NAD(P)-binding Rossmann-fold superfamily protein (CRL1), Arabidopsis thaliana [O22809]

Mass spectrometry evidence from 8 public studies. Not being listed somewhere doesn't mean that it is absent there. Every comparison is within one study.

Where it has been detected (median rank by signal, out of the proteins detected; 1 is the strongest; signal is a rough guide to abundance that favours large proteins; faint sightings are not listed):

* seed | #200 of 4600 (2 studies, 120 to 270)
* seedling | #2200 of 3800 (3 studies, 1200 to 2300)
* root | #3200 of 4800 (1 study)
* whole plant | #6900 of 10000 (1 study)

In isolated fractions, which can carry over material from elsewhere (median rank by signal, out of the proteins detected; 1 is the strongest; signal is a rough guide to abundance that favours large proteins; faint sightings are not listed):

* seed, monosomes | #1100 of 6300 (1 study)
* seed, polysomes | #1100 of 5300 (1 study)

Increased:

* Cvi-0 vs Col-0, imbibed seeds, monosomal fraction — seeds of Arabidopsis thaliana accession Cvi-0 vs seeds of Arabidopsis thaliana accession Col-0 — 3.4× (n=3)
* var1-1 mutant vs wild type, under cold stress at 12 °C — whole Arabidopsis thaliana plants — 1.6× (n=3)

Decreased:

* 48 h vs 26 h after imbibition — seeds of Arabidopsis thaliana Col-0 — 2.4× (n=3)
* 72 h vs 48 h after imbibition — seeds of Arabidopsis thaliana Col-0 — 1.8× (n=3)